**gcat Glycine C-acetyltransferase, Xenopus tropicalis [A0A6I8Q0A2]**

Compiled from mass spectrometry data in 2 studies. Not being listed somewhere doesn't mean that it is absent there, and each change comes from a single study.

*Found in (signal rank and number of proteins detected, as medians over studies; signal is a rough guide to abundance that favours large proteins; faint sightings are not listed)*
toe tip; no. 1100 of 2300 (1 study)
back skin; no. 1100 of 2100 (1 study)
toe tip with claw; no. 1300 of 2100 (1 study)
embryo; no. 1200 of 1900 (1 study)